**Phospholipid:diacylglycerol acyltransferase (LRO1), Saccharomyces cerevisiae**

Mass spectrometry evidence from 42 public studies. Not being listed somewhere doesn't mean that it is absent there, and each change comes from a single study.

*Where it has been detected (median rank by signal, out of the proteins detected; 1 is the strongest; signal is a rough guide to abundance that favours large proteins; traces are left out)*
- cultured cells: no. 2000 of 3700 (35 studies, middle half 1700 to 2400)

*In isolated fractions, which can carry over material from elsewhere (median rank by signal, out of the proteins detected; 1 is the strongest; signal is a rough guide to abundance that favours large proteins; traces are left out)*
- cultured cells, ER membranes, Rtn1 immunoisolation: no. 85 of 1600 (1 study)
- cultured cells, carbonate-washed membranes: no. 270 of 2900 (1 study)
- cultured cells, vacuolar membrane: no. 340 of 2600 (1 study)
- cultured cells, ER membranes, Elo3 immunoisolation: no. 330 of 2100 (1 study)
- cultured cells, nucleus: no. 570 of 3400 (1 study)
- cultured cells, mitochondria: no. 600 of 2200 (2 studies, 330 to 870)
- cultured cells, crude membranes: no. 820 of 3500 (1 study)
- cultured cells, 6,000 g pellet: no. 1000 of 4000 (1 study)

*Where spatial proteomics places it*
- endoplasmic reticulum: yeast cells

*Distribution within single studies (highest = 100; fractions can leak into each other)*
- fractions of cultured cells: ER membranes, Rtn1 immunoisolation 100, carbonate-washed membranes 20, crude membranes 8, whole 3
- fractions of cultured cells: 6,000 g pellet 100, 3,000 g pellet 78, 1,000 g pellet 67, 12,000 g pellet 40, down to 78,000 g pellet 1

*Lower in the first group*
- Saccharomyces cerevisiae cells; 42 °C for 60 min vs 25 °C, wild type: quantified only in WT soluble 25C (n=3)
- Saccharomyces cerevisiae cells; Hsf1 depletion with Msn2/Msn4 deletion vs wild type, at 37 °C for 60 min: 1.8× (n=3)

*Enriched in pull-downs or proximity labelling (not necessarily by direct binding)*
- anti-ALFA pull-downs from Saccharomyces cerevisiae cells; ALFA-tagged Lcb1 pull-down vs untagged control pull-down: 3.1× (n=3)

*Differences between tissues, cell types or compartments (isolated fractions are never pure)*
- Saccharomyces cerevisiae cells expressing Elo3 bait grown in SCD complete medium; Elo3-isolated ER membranes vs whole cell lysate: 18× higher (n=3)
- Saccharomyces cerevisiae cells expressing Rtn1 bait grown in SCD complete medium; Rtn1-isolated ER membranes vs whole cell lysate: 13× higher (n=3)

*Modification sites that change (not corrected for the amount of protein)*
- S50 phosphorylation (P40345): Saccharomyces cerevisiae wild-type cells grown in synthetic dextrose complete medium; nitrogen starvation vs exponential growth, wild type: 1.5× lower (n=6)